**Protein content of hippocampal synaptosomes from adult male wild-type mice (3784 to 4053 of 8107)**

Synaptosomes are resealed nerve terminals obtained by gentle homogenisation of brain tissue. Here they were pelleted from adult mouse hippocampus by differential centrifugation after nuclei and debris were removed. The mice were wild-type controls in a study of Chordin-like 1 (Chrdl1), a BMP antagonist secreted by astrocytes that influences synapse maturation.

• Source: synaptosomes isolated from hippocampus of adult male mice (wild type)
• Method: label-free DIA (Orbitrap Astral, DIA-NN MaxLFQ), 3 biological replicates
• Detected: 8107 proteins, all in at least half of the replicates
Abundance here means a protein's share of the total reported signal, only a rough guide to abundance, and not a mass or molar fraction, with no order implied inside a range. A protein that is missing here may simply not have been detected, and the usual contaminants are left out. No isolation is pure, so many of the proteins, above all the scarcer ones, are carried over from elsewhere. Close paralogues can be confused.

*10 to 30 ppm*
Aamp; Abca2 (ATP-binding cassette sub-family A member 2): known location: endosome membrane and lysosome; Abca7 (ATP-binding cassette sub-family A member 7): known location: cell membrane and Golgi; Abcf1 (ATP-binding cassette sub-family F member 1): known location: cytoplasm and nucleus; Abcg2 (Broad substrate specificity ATP-binding cassette transporter ABCG2): known location: cell membrane and apical cell membrane; Ablim3 (Actin-binding LIM protein 3): known location: cytoplasm; Acad12; Acbd3 (Golgi resident protein GCP60): known location: Golgi and mitochondrion; Acbd6 (Acyl-CoA-binding domain-containing protein 6): known location: cytoplasm and nucleus; Adar (Double-stranded RNA-specific adenosine deaminase): known location: cytoplasm and nucleus; Adora1 (Adenosine receptor A1): known location: cell membrane.
Adpgk (ADP-dependent glucokinase): known location: secreted; Afg1l (AFG1-like ATPase): known location: mitochondrion; Agps (Alkyldihydroxyacetonephosphate synthase, peroxisomal): known location: peroxisome; Aldh1l2 (Mitochondrial 10-formyltetrahydrofolate dehydrogenase): known location: mitochondrion; Anpep (Aminopeptidase N): known location: cell membrane; Ap3s2 (AP-3 complex subunit sigma-2): known location: Golgi and cytoplasmic vesicle membrane; Apbb1ip (Amyloid beta A4 precursor protein-binding family B member 1-interacting protein): known location: cell membrane and cell projection; Arf2 (ADP-ribosylation factor 2): known location: Golgi; Arhgdib (Rho GDP-dissociation inhibitor 2): known location: cytoplasm and cytosol; Arhgef40 (Rho guanine nucleotide exchange factor 40): known location: cytoplasm; Arih1 (E3 ubiquitin-protein ligase ARIH1): known location: cytoplasm and nucleus.
Arl2 (ADP-ribosylation factor-like protein 2): known location: mitochondrion and cytoplasm; Armcx3 (Armadillo repeat-containing X-linked protein 3): known location: mitochondrion and cytoplasm; Atg101 (Autophagy-related protein 101): known location: cytoplasm and preautophagosomal structure; Atg5 (Autophagy protein 5): known location: cytoplasm and preautophagosomal structure membrane; Atg9a (Autophagy-related protein 9A): known location: preautophagosomal structure membrane and cytoplasmic vesicle; Atp11b (Phospholipid-transporting ATPase IF): known location: recycling endosome membrane and early endosome; Aup1 (Lipid droplet-regulating VLDL assembly factor AUP1): known location: endoplasmic reticulum and lipid droplet; B3gat3 (Galactosylgalactosylxylosylprotein 3-beta-glucuronosyltransferase 3): known location: Golgi; Bcl2l2 (Bcl-2-like protein 2): known location: mitochondrion; Bid (BH3-interacting domain death agonist): known location: cytoplasm and mitochondrion; Bltp1 (Bridge-like lipid transfer protein family member 1): known location: cell membrane and endoplasmic reticulum.
Brcc3 (Lys-63-specific deubiquitinase BRCC36): known location: nucleus and cytoplasm; Brinp3 (BMP/retinoic acid-inducible neural-specific protein 3): known location: secreted and mitochondrion; Bscl2 (Seipin): known location: endoplasmic reticulum and lipid droplet; C3 (Complement C3): known location: secreted and cell surface; C9orf72 (Guanine nucleotide exchange factor C9orf72 homolog): known location: nucleus and cytoplasm; Cacng7 (Voltage-dependent calcium channel gamma-7 subunit): known location: cell membrane; Calcoco1 (Calcium-binding and coiled-coil domain-containing protein 1): known location: cytoplasm and nucleus; Camsap2 (Calmodulin-regulated spectrin-associated protein 2): known location: cytoplasm and cytoskeleton; Ccdc134 (Coiled-coil domain-containing protein 134): known location: endoplasmic reticulum and secreted; Ccdc6 (Coiled-coil domain-containing protein 6): known location: cytoplasm and cytoskeleton; Ccdc91 (Coiled-coil domain-containing protein 91): known location: membrane and Golgi.
Ccm2 (Cerebral cavernous malformations protein 2 homolog): known location: cytoplasm; Cdk5rap3 (CDK5 regulatory subunit-associated protein 3): known location: endoplasmic reticulum and cytoplasm; Celf1 (CUGBP Elav-like family member 1): known location: nucleus and cytoplasm; Celf4 (CUGBP Elav-like family member 4): known location: nucleus and cytoplasm; Cept1 (Choline/ethanolaminephosphotransferase 1): known location: endoplasmic reticulum and nucleus; Cers2 (Ceramide synthase 2): known location: endoplasmic reticulum; Chkb (Choline/ethanolamine kinase); Clec16a (Protein CLEC16A): known location: endosome membrane and lysosome; Clstn3 (Calsyntenin-3): known location: postsynaptic cell membrane and endoplasmic reticulum; Clvs2 (Clavesin-2): known location: Golgi and early endosome membrane; Cmbl (Carboxymethylenebutenolidase homolog): known location: cytoplasm and cytosol.
Cmc1 (COX assembly mitochondrial protein homolog): known location: mitochondrion; Cmip (C-Maf-inducing protein): known location: nucleus and cytoplasm; Cnnm2 (Metal transporter CNNM2): known location: cell membrane; Cog4 (Conserved oligomeric Golgi complex subunit 4): known location: cytoplasm and cytosol; Commd5 (COMM domain-containing protein 5): known location: nucleus and cytoplasm; Commd9 (COMM domain-containing protein 9): known location: nucleus and cytoplasmic vesicle; Cox15 (Heme A synthase COX15): known location: mitochondrion; Cox7a2l; Crot (Peroxisomal carnitine O-octanoyltransferase): known location: peroxisome; Csk (Tyrosine-protein kinase CSK): known location: cytoplasm and cell membrane; Ctbp2 (C-terminal-binding protein 2): known location: nucleus and synapse.
Ctsl (Procathepsin L): known location: lysosome and apical cell membrane; Ctsz (Cathepsin Z): known location: lysosome; Dcaf6 (DDB1- and CUL4-associated factor 6): known location: nucleus; Dcun1d3 (DCN1-like protein 3): known location: cell membrane and cytoplasm; Ddn (Dendrin): known location: cell projection and dendritic spine membrane; Desi1 (Desumoylating isopeptidase 1): known location: cytoplasm and nucleus; Disp2 (Protein dispatched homolog 2): known location: membrane; Dnajc7 (DnaJ homolog subfamily C member 7): known location: cytoplasm and nucleus; Dock1 (Dedicator of cytokinesis protein 1): known location: cytoplasm and membrane; Dtd2 (D-aminoacyl-tRNA deacylase 2): known location: cytoplasm; Dyrk1a (Dual specificity tyrosine-phosphorylation-regulated kinase 1A): known location: nucleus.
Dzank1 (Double zinc ribbon and ankyrin repeat-containing protein 1): known location: cytoplasm and cytoskeleton; Ecpas (Proteasome adapter and scaffold protein ECM29): known location: endoplasmic reticulum and endosome; Edc3 (Enhancer of mRNA-decapping protein 3): known location: cytoplasm and p-body; Edil3 (EGF-like repeat and discoidin I-like domain-containing protein 3): known location: secreted; Ednrb (Endothelin receptor type B): known location: cell membrane; Egfr (Epidermal growth factor receptor): known location: cell membrane and endoplasmic reticulum; Eif1 (Eukaryotic translation initiation factor 1): known location: cytoplasm; Eif2b3; Emc10 (ER membrane protein complex subunit 10): known location: secreted and endoplasmic reticulum; Ensa (Alpha-endosulfine): known location: cytoplasm; Entpd1 (Ectonucleoside triphosphate diphosphohydrolase 1): known location: membrane and caveola.
Ermp1 (Endoplasmic reticulum metallopeptidase 1): known location: endoplasmic reticulum; Exoc6 (Exocyst complex component 6): known location: cytoplasm and perinuclear region; Fam110b (Protein FAM110B): known location: cytoplasm and cytoskeleton; Fbxo3 (F-box only protein 3): known location: nucleus; Fbxo44 (F-box only protein 44); Fhl2 (Four and a half LIM domains protein 2): known location: cytoplasm and nucleus; Fuca1 (Tissue alpha-L-fucosidase): known location: lysosome; Gab2 (GRB2-associated-binding protein 2): known location: cytoplasm and cell membrane; Gabra2 (Gamma-aminobutyric acid receptor subunit alpha-2): known location: postsynaptic cell membrane and cell membrane; Gadd45gip1 (Large ribosomal subunit protein mL64): known location: mitochondrion and nucleus; Galnt17 (Polypeptide N-acetylgalactosaminyltransferase 17): known location: Golgi.
Gan (Gigaxonin): known location: cytoplasm and cytoskeleton; Gatm (Glycine amidinotransferase, mitochondrial): known location: mitochondrion; Gbe1 (1,4-alpha-glucan-branching enzyme); Gclm (Glutamate--cysteine ligase regulatory subunit); Gfod1 (Glucose-fructose oxidoreductase domain-containing protein 1): known location: secreted; Glcci1 (Glucocorticoid-induced transcript 1 protein); Gm2a (Ganglioside GM2 activator): known location: lysosome; Gmds (GDP-mannose 4,6 dehydratase); Gnpat (Dihydroxyacetone phosphate acyltransferase): known location: peroxisome; Gpr89 (Golgi pH regulator): known location: Golgi; Gpt (Alanine aminotransferase 1): known location: cytoplasm.
Grik3 (Glutamate receptor ionotropic, kainate 3): known location: cell membrane and postsynaptic cell membrane; Hapln3 (Hyaluronan and proteoglycan link protein 3): known location: secreted and extracellular space; Hars2 (Histidine--tRNA ligase, mitochondrial): known location: mitochondrion; Hddc2 (5'-deoxynucleotidase HDDC2); Hivep2 (Transcription factor HIVEP2): known location: nucleus; Hmox1 (Heme oxygenase 1): known location: endoplasmic reticulum; Hnrnpc (Heterogeneous nuclear ribonucleoproteins C1/C2): known location: nucleus; Ids (Iduronate 2-sulfatase): known location: lysosome; Igsf9b (Protein turtle homolog B): known location: cell membrane and postsynaptic cell membrane; Il1rap (Interleukin-1 receptor accessory protein): known location: cell membrane and secreted; Insr (Insulin receptor): known location: cell membrane and recycling endosome membrane.
Itch (E3 ubiquitin-protein ligase Itchy): known location: cell membrane and cytoplasm; Jagn1 (Protein jagunal homolog 1): known location: endoplasmic reticulum; Kcmf1 (E3 ubiquitin-protein ligase KCMF1): known location: cytoplasm and late endosome; Kcnd1 (A-type voltage-gated potassium channel KCND1): known location: cell membrane; Kdm1a (Lysine-specific histone demethylase 1A): known location: nucleus and chromosome; Lactb2 (Endoribonuclease LACTB2): known location: mitochondrion; Lamtor4 (Ragulator complex protein LAMTOR4): known location: lysosome; Lamtor5 (Ragulator complex protein LAMTOR5): known location: lysosome and cytoplasm; Lima1 (LIM domain and actin-binding protein 1): known location: cytoplasm and cell junction; Lmf2 (Lipase maturation factor 2): known location: endoplasmic reticulum; Lmtk3 (Serine/threonine-protein kinase LMTK3): known location: membrane and cell projection.
Lrtm2 (Leucine-rich repeat and transmembrane domain-containing protein 2): known location: membrane; Lsm4 (U6 snRNA-associated Sm-like protein LSm4): known location: nucleus; Magi1 (Membrane-associated guanylate kinase, WW and PDZ domain-containing protein 1): known location: cytoplasm and cell membrane; Map2k7 (Dual specificity mitogen-activated protein kinase kinase 7): known location: nucleus and cytoplasm; Map3k5 (Mitogen-activated protein kinase kinase kinase 5): known location: cytoplasm and endoplasmic reticulum; Map3k7 (Mitogen-activated protein kinase kinase kinase 7): known location: cytoplasm and cell membrane; Map4k3 (Mitogen-activated protein kinase kinase kinase kinase 3); Map7 (Ensconsin): known location: cytoplasm and perinuclear region; Marcksl1 (MARCKS-related protein): known location: cytoplasm and cytoskeleton; Mast3 (Microtubule-associated serine/threonine-protein kinase 3): known location: cytoplasm; Mcam (Cell surface glycoprotein MUC18): known location: membrane.
Mcub (Calcium uniporter regulatory subunit MCUb, mitochondrial): known location: mitochondrion; Mertk (Tyrosine-protein kinase Mer): known location: cell membrane; Mmp17 (Matrix metalloproteinase-17): known location: cell membrane and secreted; Mon1b (Vacuolar fusion protein MON1 homolog B); Mrpl11 (Large ribosomal subunit protein uL11m): known location: mitochondrion; Mrpl16 (Large ribosomal subunit protein uL16m): known location: mitochondrion; Mrps17 (Small ribosomal subunit protein uS17m): known location: mitochondrion; Mrps28 (Small ribosomal subunit protein bS1m): known location: mitochondrion; Mrtfb (Myocardin-related transcription factor B): known location: nucleus; Mtss2 (Protein MTSS 2): known location: cytoplasm and cell projection; Mvk (Mevalonate kinase): known location: cytoplasm and peroxisome.
Myof (Myoferlin): known location: cell membrane and nucleus; Naa10 (N-alpha-acetyltransferase 10): known location: cytoplasm and nucleus; Naaa (N-acylethanolamine-hydrolyzing acid amidase): known location: lysosome and membrane; Nectin3 (Nectin-3): known location: cell membrane and postsynaptic cell membrane; Nova2 (RNA-binding protein Nova-2): known location: nucleus; Npepl1 (Probable aminopeptidase NPEPL1); Nrdc (Nardilysin): known location: mitochondrion and cell projection; Nt5e (5'-nucleotidase): known location: cell membrane; Nudt21 (Cleavage and polyadenylation specificity factor subunit 5): known location: nucleus and cytoplasm; Numb (Protein numb homolog): known location: cell membrane and endosome membrane; Nup62 (Nuclear pore glycoprotein p62): known location: nucleus and nuclear pore complex.
Ogfr (Opioid growth factor receptor): known location: cytoplasm and nucleus; Pacs2 (Phosphofurin acidic cluster sorting protein 2): known location: endoplasmic reticulum and mitochondrion; Pals1 (Protein PALS1): known location: Golgi and cell membrane; Panx2 (Pannexin-2): known location: cell membrane and Golgi; Pcdh19 (Protocadherin-19): known location: cell membrane; Pdcl (Phosducin-like protein): known location: cell projection and cilium; Pde8b (High affinity cAMP-specific and IBMX-insensitive 3',5'-cyclic phosphodiesterase 8B); Pdlim4 (PDZ and LIM domain protein 4): known location: cytoplasm and cytoskeleton; Pdlim5 (PDZ and LIM domain protein 5): known location: postsynaptic density and presynapse; Pgm2 (Phosphopentomutase): known location: cytoplasm and cytosol; Phkg1 (Phosphorylase b kinase gamma catalytic chain, skeletal muscle/heart isoform).
Pik3ap1 (Phosphoinositide 3-kinase adapter protein 1): known location: cytoplasm and cell membrane; Pip5k1b (Phosphatidylinositol 4-phosphate 5-kinase type-1 beta): known location: cytoplasm and cytosol; Pla2g15 (Lysosomal phospholipase A and acyltransferase): known location: secreted and lysosome; Pla2g7 (Platelet-activating factor acetylhydrolase): known location: secreted and extracellular space; Plppr3 (Phospholipid phosphatase-related protein type 3): known location: membrane; Pold3 (DNA polymerase delta subunit 3): known location: cytoplasm and nucleus; Prcp (Lysosomal Pro-X carboxypeptidase): known location: lysosome; Prkg1 (cGMP-dependent protein kinase 1): known location: cytoplasm; Prrc1 (Protein PRRC1): known location: Golgi and cytoplasm; Psmf1 (Proteasome inhibitor PI31 subunit): known location: cytoplasm and endoplasmic reticulum; Ptdss2 (Phosphatidylserine synthase 2): known location: endoplasmic reticulum and membrane.
Pts (6-pyruvoyl tetrahydrobiopterin synthase); Pum1 (Pumilio homolog 1): known location: cytoplasm and p-body; Rab27a (Ras-related protein Rab-27A): known location: membrane and melanosome; Rabif (Guanine nucleotide exchange factor MSS4); Rasgrp1 (RAS guanyl-releasing protein 1): known location: cytoplasm and cytosol; Rbmx (RNA-binding motif protein, X chromosome): known location: nucleus; Reln (Reelin): known location: secreted and extracellular space; Rem2 (GTP-binding protein REM 2): known location: cell membrane; Rgs12 (Regulator of G-protein signaling 12): known location: nucleus and cytoplasm; Rims4 (Regulating synaptic membrane exocytosis protein 4): known location: synapse; Rwdd1 (RWD domain-containing protein 1).
S100a13 (Protein S100-A13): known location: cytoplasm and secreted; Scd2 (Stearoyl-CoA desaturase 2): known location: endoplasmic reticulum and microsome membrane; Scg2 (Secretogranin-2): known location: secreted; Scn1a (Sodium channel protein type 1 subunit alpha): known location: cell membrane; Scpep1 (Retinoid-inducible serine carboxypeptidase): known location: secreted; Sec14l1 (SEC14-like protein 1): known location: cytoplasm and Golgi; Seh1l (Nucleoporin SEH1): known location: chromosome and centromere; Sema4b (Semaphorin-4B): known location: membrane; Sephs1 (Selenide, water dikinase 1): known location: cell membrane and nucleus; Sgsm2 (Small G protein signaling modulator 2): known location: cytoplasm and melanosome; Sh3bp4 (SH3 domain-binding protein 4): known location: membrane and clathrin-coated pit.
Shisa9 (Protein shisa-9): known location: cell projection and dendritic spine membrane; Sipa1l3 (Signal-induced proliferation-associated 1-like protein 3): known location: apical cell membrane; Skic8 (Superkiller complex protein 8): known location: nucleus and cytoplasm; Slc25a16 (Solute carrier family 25 member 16): known location: mitochondrion; Slc5a3 (Sodium/myo-inositol cotransporter): known location: apical cell membrane and basolateral cell membrane; Slc7a4 (Cationic amino acid transporter 4): known location: membrane; Smpdl3a (Cyclic GMP-AMP phosphodiesterase SMPDL3A): known location: secreted; Snrpb2 (U2 small nuclear ribonucleoprotein B''): known location: nucleus; Snx15 (Sorting nexin-15): known location: cytoplasm and membrane; Sos1 (Son of sevenless homolog 1); Spast (Spastin): known location: membrane and endoplasmic reticulum.
Srpra (Signal recognition particle receptor subunit alpha): known location: endoplasmic reticulum; Srsf5 (Serine/arginine-rich splicing factor 5): known location: nucleus; Stambp (STAM-binding protein): known location: nucleus and membrane; Stk38l (Serine/threonine-protein kinase 38-like): known location: cytoplasm and cytoskeleton; Supt16h (FACT complex subunit SPT16): known location: nucleus and chromosome; Tamalin (General receptor for phosphoinositides 1-associated scaffold protein): known location: cytoplasm and perinuclear region; Tbc1d9b (TBC1 domain family member 9B): known location: membrane; Tbce (Tubulin-specific chaperone E): known location: cytoplasm and cytoskeleton; Tbcel (Tubulin-specific chaperone cofactor E-like protein): known location: cytoplasm and cytoskeleton; Tceal5 (Transcription elongation factor A protein-like 5): known location: nucleus; Tcp11l1 (T-complex protein 11-like protein 1).
Tecpr2; Tgfbrap1 (Transforming growth factor-beta receptor-associated protein 1): known location: cytoplasm and early endosome; Thyn1 (Thymocyte nuclear protein 1): known location: nucleus; Tial1 (Nucleolysin TIAR): known location: nucleus and cytoplasm; Timm10b (Mitochondrial import inner membrane translocase subunit Tim10 B): known location: mitochondrion; Tmem175 (Endosomal/lysosomal proton channel TMEM175): known location: endosome membrane and lysosome; Tmem178a (Transmembrane protein 178A): known location: endoplasmic reticulum; Tmem47 (Transmembrane protein 47): known location: membrane and cell junction; Tmtc3 (Protein O-mannosyl-transferase TMTC3): known location: membrane and endoplasmic reticulum; Tnpo1 (Transportin-1): known location: cytoplasm and nucleus; Tnrc6b (Trinucleotide repeat-containing gene 6B protein): known location: cytoplasm and p-body.
Tomm5 (Mitochondrial import receptor subunit TOM5 homolog): known location: mitochondrion; Trappc12 (Trafficking protein particle complex subunit 12): known location: endoplasmic reticulum and nucleus; Trappc2l (Trafficking protein particle complex subunit 2-like protein): known location: cytoplasm and perinuclear region; Trmt10c (tRNA methyltransferase 10 homolog C): known location: mitochondrion; Ttc9 (Tetratricopeptide repeat protein 9A); Ttc9b (Tetratricopeptide repeat protein 9B); Tusc2 (Tumor suppressor candidate 2); Txndc9 (Thioredoxin domain-containing protein 9): known location: cytoplasm and nucleus; Uba2 (SUMO-activating enzyme subunit 2): known location: cytoplasm and nucleus; Ubash3b (Ubiquitin-associated and SH3 domain-containing protein B): known location: cytoplasm and nucleus; Ube2d1 (Ubiquitin-conjugating enzyme E2 D1): known location: cytoplasm.
Ube2q1 (Ubiquitin-conjugating enzyme E2 Q1): known location: nucleus and cell projection; Ublcp1 (Ubiquitin-like domain-containing CTD phosphatase 1): known location: nucleus; Ulk3 (Serine/threonine-protein kinase ULK3): known location: cytoplasm; Usp20 (Ubiquitin carboxyl-terminal hydrolase 20): known location: cytoplasm and endoplasmic reticulum; Utrn; Vasp (Vasodilator-stimulated phosphoprotein): known location: cytoplasm and cytoskeleton; Vgf (Neurosecretory protein VGF): known location: secreted and cytoplasmic vesicle; Vps9d1 (VPS9 domain-containing protein 1); Wdr45 (WD repeat domain phosphoinositide-interacting protein 4): known location: preautophagosomal structure and cytoplasm; Wdr45b (WD repeat domain phosphoinositide-interacting protein 3): known location: preautophagosomal structure and lysosome; Xpo5 (Exportin-5): known location: nucleus and cytoplasm.
Ybx1 (Y-box-binding protein 1): known location: cytoplasm and nucleus; Yes1 (Tyrosine-protein kinase Yes): known location: cell membrane and cytoplasm; Zdhhc5 (Palmitoyltransferase ZDHHC5): known location: cell membrane; Znfx1 (NFX1-type zinc finger-containing protein 1): known location: mitochondrion and cytoplasm; Zrsr2 (U2 small nuclear ribonucleoprotein auxiliary factor 35 kDa subunit-related protein 2): known location: nucleus; Zwint (Outer kinetochore KNL1 complex subunit ZWINT): known location: nucleus and chromosome.